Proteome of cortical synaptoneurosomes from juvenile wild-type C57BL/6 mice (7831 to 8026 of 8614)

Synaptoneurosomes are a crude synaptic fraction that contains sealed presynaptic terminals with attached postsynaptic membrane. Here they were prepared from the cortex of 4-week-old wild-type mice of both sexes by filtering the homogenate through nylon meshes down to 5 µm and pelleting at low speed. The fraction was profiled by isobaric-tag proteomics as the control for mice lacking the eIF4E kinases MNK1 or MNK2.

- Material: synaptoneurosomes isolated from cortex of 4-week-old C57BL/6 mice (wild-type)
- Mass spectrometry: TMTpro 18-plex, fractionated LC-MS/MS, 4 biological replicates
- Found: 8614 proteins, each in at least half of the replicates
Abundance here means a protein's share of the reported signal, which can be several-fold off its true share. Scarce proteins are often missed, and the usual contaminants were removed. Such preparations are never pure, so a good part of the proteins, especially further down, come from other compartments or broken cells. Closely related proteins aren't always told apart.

gene	accession	protein_name	amount (ppm)	detected_in
Nr4a3/Nr4a2	Q9QZB6	Nuclear receptor subfamily 4 group A member 3	4.4	4/4
Pik3ap1	Q9EQ32	Phosphoinositide 3-kinase adapter protein 1	4.4	4/4
Prkch	P23298	Protein kinase C eta type	4.4	4/4
Zfpm1	O35615	Zinc finger protein ZFPM1	4.4	4/4
Pygo2	Q3V113	Pygopus 2	4.4	4/4
Rfc4	Q99J62	Replication factor C subunit 4	4.4	4/4
Zfp37	P17141	Zinc finger protein 37	4.4	4/4
BC004004	Q99KU6	Bombesin receptor-activated protein C6orf89 homolog	4.4	4/4
Cfap74	Q3UY96	Cilia- and flagella-associated protein 74	4.4	4/4
Retsat	Q64FW2	All-trans-retinol 13,14-reductase	4.4	4/4
Tada1	Q99LM9	Transcriptional adapter 1	4.4	4/4
Slc1a5	P51912	Neutral amino acid transporter B(0)	4.4	4/4
Noc3l	Q8VI84	Nucleolar complex protein 3 homolog	4.3	4/4
Slc2a6	Q3UDF0	Solute carrier family 2, facilitated glucose transporter member 6	4.3	4/4
Pard6b	Q9JK83	Partitioning defective 6 homolog beta	4.3	4/4
Gtpbp6	Q3U6U5	Putative GTP-binding protein 6	4.3	4/4
Znf385b	Q8BXJ8	Zinc finger protein 385B	4.3	4/4
Mcm4	P49717	DNA replication licensing factor MCM4	4.3	4/4
Zfyve16	Q80U44	Zinc finger FYVE domain-containing protein 16	4.3	4/4
Mfsd2a	Q9DA75	Sodium-dependent lysophosphatidylcholine symporter 1	4.3	4/4
Q922M7	Q922M7	Ashwin	4.3	4/4
Cd63	P41731	CD63 antigen	4.3	4/4
Bex2/Bex1	Q9WTZ8	Protein BEX2	4.3	4/4
Adgre5	Q9Z0M6	Adhesion G protein-coupled receptor E5	4.3	2/4
Otof	Q9ESF1	Otoferlin	4.3	4/4
Yy1/Yy2	Q00899	Transcriptional repressor protein YY1	4.3	4/4
Serping1	P97290	Plasma protease C1 inhibitor	4.3	4/4
Jmjd6	Q9ERI5	Bifunctional arginine demethylase and lysyl-hydroxylase JMJD6	4.3	4/4
Srxn1	Q9D975	Sulfiredoxin-1	4.3	4/4
Med8	Q9D7W5	Mediator of RNA polymerase II transcription subunit 8	4.3	4/4
Tubg2	Q8VCK3	Tubulin gamma-2 chain	4.3	4/4
Toe1	Q9D2E2	Target of EGR1 protein 1	4.3	4/4
Ndn	P25233	Necdin	4.3	4/4
Znf48	Q3US17	Zinc finger protein 48	4.3	4/4
Baz2a	Q91YE5	Bromodomain adjacent to zinc finger domain protein 2A	4.3	4/4
Rnf216	P58283	E3 ubiquitin-protein ligase RNF216	4.3	4/4
Atxn7l3b	Q3UD01	Ataxin-7-like protein 3B	4.3	4/4
Dnajc25	A2ALW5	DnaJ homolog subfamily C member 25	4.3	4/4
Trpc1/Grin2d/Ralgapb	Q61056	Short transient receptor potential channel 1	4.3	4/4
Ccdc184	Q8BMK5	Coiled-coil domain-containing protein 184	4.2	4/4
Lipt1	Q8VCM4	Lipoyl amidotransferase LIPT1, mitochondrial	4.2	4/4
Maneal	Q6P1J0	Glycoprotein endo-alpha-1,2-mannosidase-like protein	4.2	4/4
Ube2e1	P52482	Ubiquitin-conjugating enzyme E2 E1	4.2	2/4
Man1c1	Q6NXK9	alpha-1,2-Mannosidase	4.2	2/4
Pde1c	Q64338	Dual specificity calcium/calmodulin-dependent 3',5'-cyclic nucleotide phosphodiesterase 1C	4.2	4/4
Shprh	Q7TPQ3	E3 ubiquitin-protein ligase SHPRH	4.2	4/4
Pou3f1	P21952	POU domain, class 3, transcription factor 1	4.2	4/4
Micu2	Q8CD10	Calcium uptake protein 2, mitochondrial	4.2	4/4
Znf704	Q9ERQ3	Zinc finger protein 704	4.2	4/4
Klhl42	Q8BFQ9	Kelch-like protein 42	4.2	4/4
Q0VG49	Q0VG49	Uncharacterized protein C15orf61 homolog	4.2	4/4
Mafg/Mafk	O54790	Transcription factor MafG	4.2	4/4
Serpinf2	Q61247	Alpha-2-antiplasmin	4.2	4/4
Ccdc120	A2AEV7	Coiled-coil domain-containing protein 120	4.2	4/4
Taf11	Q99JX1	Transcription initiation factor TFIID subunit 11	4.2	4/4
Slc25a38	Q91XD8	Mitochondrial glycine transporter	4.2	2/4
Rfx3	P48381	Transcription factor RFX3	4.2	4/4
Myo1f	P70248	Unconventional myosin-If	4.2	4/4
Gabpa	Q00422	GA-binding protein alpha chain	4.2	4/4
Gpkow	Q56A08	G-patch domain and KOW motifs-containing protein	4.2	4/4
Pcdhb12	Q91Y07	Protocadherin beta 12	4.2	4/4
Sirt4	Q8R216	NAD-dependent protein lipoamidase sirtuin-4, mitochondrial	4.1	4/4
Rnf7	Q9WTZ1	RING-box protein 2	4.1	4/4
Samd1	D3YXK1	Sterile alpha motif domain-containing protein 1	4.1	2/4
Celf5	D3Z580	CUGBP, Elav-like family member 5	4.1	4/4
Ripk1	Q60855	Receptor-interacting serine/threonine-protein kinase 1	4.1	4/4
Anapc13	Q8R034	Anaphase-promoting complex subunit 13	4.1	4/4
Mchr1	Q8JZL2	Melanin-concentrating hormone receptor 1	4.1	4/4
Gas6	Q61592	Growth arrest-specific protein 6	4.1	4/4
Gpx8	Q9D7B7	Probable glutathione peroxidase 8	4.1	4/4
St6galnac5	Q9QYJ1	Alpha-N-acetylgalactosaminide alpha-2,6-sialyltransferase 5	4.1	4/4
Yipf3	Q3UDR8	Protein YIPF3	4.1	4/4
Selenon	D3Z2R5	Selenoprotein N	4.1	4/4
Pabpn1	Q8CCS6	Polyadenylate-binding protein 2	4.1	4/4
Znf687	Q9D2D7	Zinc finger protein 687	4.1	4/4
Mre11	Q61216	Double-strand break repair protein MRE11	4.1	4/4
Bcl9	Q9D219	B-cell CLL/lymphoma 9 protein	4.1	2/4
Elovl1	Q9JLJ5	Very long chain fatty acid elongase 1	4.1	4/4
Tsen15	Q8R3W5	tRNA-splicing endonuclease subunit Sen15	4.1	2/4
Grik1	Q60934	Glutamate receptor ionotropic, kainate 1	4.1	4/4
Hook2	Q7TMK6	Protein Hook homolog 2	4.1	4/4
Tmem50b	Q9D1X9	Transmembrane protein 50B	4	4/4
Dnttip1	Q99LB0	Deoxynucleotidyltransferase terminal-interacting protein 1	4	4/4
Uaca	Q8CGB3	Uveal autoantigen with coiled-coil domains and ankyrin repeats	4	4/4
Col3a1	P08121	Collagen alpha-1(III) chain	4	4/4
Rhoq	Q8R527	Rho-related GTP-binding protein RhoQ	4	4/4
Gjc2	Q8BQU6	Gap junction gamma-2 protein	4	4/4
Mfhas1	Q3V1N1	Malignant fibrous histiocytoma-amplified sequence 1 homolog	4	4/4
Psmg3	Q9CZH3	Proteasome assembly chaperone 3	4	4/4
Lonrf2	F6ZE64	LON peptidase N-terminal domain and ring finger 2	4	4/4
Slc31a1	Q8K211	High affinity copper uptake protein 1	4	4/4
Galnt14	Q8BVG5	Polypeptide N-acetylgalactosaminyltransferase 14	4	4/4
Ankzf1	Q80UU1	tRNA endonuclease ANKZF1	4	4/4
Gps2	Q921N8	G protein pathway suppressor 2	4	4/4
Drap1	Q9D6N5	Dr1-associated corepressor	4	4/4
Acd	Q5EE38	Adrenocortical dysplasia protein	4	2/4
Prr12	E9PYL2	Proline-rich protein 12	4	4/4
Fbxw2	Q60584	F-box/WD repeat-containing protein 2	4	4/4
Golim4	Q8BXA1	Golgi integral membrane protein 4	4	4/4
Pex2	P55098	Peroxisome biogenesis factor 2	4	4/4
Creg1	O88668	Protein CREG1	4	4/4
Mcl1	P97287	Induced myeloid leukemia cell differentiation protein Mcl-1 homolog	4	4/4
Bivm	Q8CBX9	Basic immunoglobulin-like variable motif-containing protein	4	4/4
H2-Q10	P01898	H-2 class I histocompatibility antigen, Q10 alpha chain	4	4/4
Tram1l1	Q8QZR0	Translocating chain-associated membrane protein 1-like 1	4	4/4
Dpy19l4	A2AJQ3	Probable C-mannosyltransferase DPY19L4	4	4/4
Yrdc	Q3U5F4	Threonylcarbamoyl-AMP synthase	4	4/4
Edrf1	Q6GQV7	Erythroid differentiation-related factor 1	3.9	4/4
Ccdc33	Q3ULW6	Coiled-coil domain-containing protein 33	3.9	4/4
Hmgn1	P18608	Non-histone chromosomal protein HMG-14	3.9	4/4
Plek	Q9JHK5	Pleckstrin	3.9	4/4
Mdk	P12025	Midkine	3.9	4/4
Cartpt	P56388	Cocaine- and amphetamine-regulated transcript protein	3.9	4/4
Mphosph6	Q9D1Q1	M-phase phosphoprotein 6	3.9	4/4
Cbll1	Q9JIY2	E3 ubiquitin-protein ligase Hakai	3.9	4/4
Taf8	Q9EQH4	Transcription initiation factor TFIID subunit 8	3.9	4/4
Saal1	Q9D2C2	Protein SAAL1	3.9	4/4
Ptgis	O35074	Prostacyclin synthase	3.9	4/4
Anks3	Q9CZK6	Ankyrin repeat and SAM domain-containing protein 3	3.9	4/4
P10404	P10404	MLV-related proviral Env polyprotein	3.9	4/4
Creg2	Q8BGC9	Protein CREG2	3.9	4/4
P2rx4	Q9JJX6	P2X purinoceptor 4	3.9	2/4
Yipf5	Q9EQQ2	Protein YIPF5	3.9	4/4
Fmnl3	Q6ZPF4	Formin-like protein 3	3.9	4/4
Eif1ad	Q3THJ3	Probable RNA-binding protein EIF1AD	3.9	4/4
Cacul1	Q8R0X2	CDK2-associated and cullin domain-containing protein 1	3.9	4/4
Tbc1d16	Q6PFC0	TBC1 domain family, member 16	3.9	2/4
Rsrp1	Q3UC65	Arginine/serine-rich protein 1	3.9	2/4
Samd5	Q3V1H9	Sterile alpha motif domain-containing protein 5	3.9	4/4
Rpl7l1	Q9D8M4	Large ribosomal subunit protein uL30-like 1	3.9	2/4
Mindy3	Q9CV28	Ubiquitin carboxyl-terminal hydrolase MINDY-3	3.9	4/4
Mettl16	Q9CQG2	RNA N(6)-adenosine-methyltransferase METTL16	3.8	4/4
Trim12a	Q99PQ1	Tripartite motif-containing protein 12A	3.8	2/4
Vkorc1	Q9CRC0	Vitamin K epoxide reductase complex subunit 1	3.8	4/4
Tm9sf1	Q9DBU0	Transmembrane 9 superfamily member 1	3.8	4/4
Hirip3	Q8BLH7	HIRA-interacting protein 3	3.8	4/4
Chchd1	Q9CQA6	Small ribosomal subunit protein mS37	3.8	4/4
Lyrm2	Q8R033	LYR motif-containing protein 2	3.8	4/4
Adra1b	P97717	Alpha-1B adrenergic receptor	3.8	4/4
Man2a1	P27046	Alpha-mannosidase 2	3.8	4/4
Klhdc3	Q8VEM9	Kelch domain-containing protein 3	3.8	4/4
Gjd2	O54851	Gap junction delta-2 protein	3.8	4/4
Fkbp10	Q61576	Peptidyl-prolyl cis-trans isomerase FKBP10	3.8	2/4
Calhm2	Q8VEC4	Calcium homeostasis modulator protein 2	3.8	4/4
Vamp8	O70404	Vesicle-associated membrane protein 8	3.8	4/4
Tmem41a	Q9D8U2	Transmembrane protein 41A	3.8	4/4
Gbp2	Q9Z0E6	Guanylate-binding protein 2	3.8	2/4
Kcnv1	Q8BZN2	Potassium voltage-gated channel subfamily V member 1	3.8	4/4
Sult1a1	P52840	Sulfotransferase 1A1	3.7	4/4
Galnt9	G3X942	Polypeptide N-acetylgalactosaminyltransferase	3.7	2/4
Dynlt1	P51807	Dynein light chain Tctex-type 1	3.7	4/4
Ell	O08856	RNA polymerase II elongation factor ELL	3.7	2/4
Gatad2a	Q8CHY6	Transcriptional repressor p66 alpha	3.7	4/4
Lrrc9	Q8CDN9	Leucine-rich repeat-containing protein 9	3.7	4/4
Serpina1e	Q00898	Alpha-1-antitrypsin 1-5	3.7	4/4
Megf10	Q6DIB5	Multiple epidermal growth factor-like domains protein 10	3.7	4/4
Mthfsd	D3Z0Q4	Methenyltetrahydrofolate synthase domain-containing protein	3.7	2/4
Ldlrap1	Q8C142	Low density lipoprotein receptor adapter protein 1	3.7	4/4
Adam19	O35674	Disintegrin and metalloproteinase domain-containing protein 19	3.7	2/4
Syk	P48025	Tyrosine-protein kinase SYK	3.7	4/4
Mcfd2	Q8K5B2	Multiple coagulation factor deficiency protein 2 homolog	3.7	4/4
Ciz1	Q3UUV0	CDKN1A interacting zinc finger protein 1	3.7	4/4
Plod3	Q9R0E1	Multifunctional procollagen lysine hydroxylase and glycosyltransferase LH3	3.7	4/4
Gemin4	Q6P6L6	Gem (Nuclear organelle) associated protein 4	3.7	4/4
Bicral	Q8CHH5	BRD4-interacting chromatin-remodeling complex-associated protein-like	3.7	4/4
Gstm6	O35660	Glutathione S-transferase Mu 6	3.7	2/4
Hck	P08103	Tyrosine-protein kinase HCK	3.7	2/4
Spns2	Q91VM4	Sphingosine-1-phosphate transporter SPNS2	3.7	4/4
Enc1	O35709	Ectoderm-neural cortex protein 1	3.7	4/4
Sox5	P35710	Transcription factor SOX-5	3.7	4/4
Casq2	O09161	Calsequestrin-2	3.7	4/4
Tpgs2	Q66JT5	Tubulin polyglutamylase complex subunit 2	3.7	4/4
Cox10	Q8CFY5	Protoheme IX farnesyltransferase, mitochondrial	3.7	4/4
Klhl4	B1AZQ9	Kelch-like 4	3.7	4/4
Imp3	Q921Y2	U3 small nucleolar ribonucleoprotein protein IMP3	3.7	4/4
Gpatch2l	Q6PE65	G patch domain-containing protein 2-like	3.7	4/4
Ring1	O35730	E3 ubiquitin-protein ligase RING1	3.7	4/4
Serpina3n	Q91WP6	Serine protease inhibitor A3N	3.6	4/4
Clock	O08785	Circadian locomoter output cycles protein kaput	3.6	4/4
Tbl1x	Q9QXE7	F-box-like/WD repeat-containing protein TBL1X	3.6	4/4
Garre1	Q8C5X1	Granule associated Rac and RHOG effector 1	3.6	4/4
Kdelr1/Kdelr2	Q99JH8	ER lumen protein-retaining receptor 1	3.6	4/4
Tmem87b	Q8BKU8	Transmembrane protein 87B	3.6	4/4
Akap13	E9Q394	A-kinase anchor protein 13	3.6	4/4
Dhrsx	Q8VBZ0	Polyprenol dehydrogenase	3.6	2/4
Eno3	P21550	Beta-enolase	3.6	4/4
Ttpa	Q8BWP5	Alpha-tocopherol transfer protein	3.6	4/4
Taf5l	Q91WQ5	TAF5-like RNA polymerase II p300/CBP-associated factor-associated factor 65 kDa subunit 5L	3.6	4/4
Junb	P09450	Transcription factor JunB	3.6	4/4
Ube2ql1	E9QMD2	Ubiquitin-conjugating enzyme E2Q-like protein 1	3.6	4/4
Abca6	Q8K441	ATP-binding cassette sub-family A member 6	3.6	4/4
Msmo1	Q9CRA4	Methylsterol monooxygenase 1	3.6	2/4
Neu2	Q9JMH3	Sialidase-2	3.5	4/4
Ift46	Q9DB07	Intraflagellar transport protein 46 homolog	3.5	4/4
Nostrin	Q6WKZ7	Nostrin	3.5	4/4
Csl	Q80X68	Citrate synthase	3.5	4/4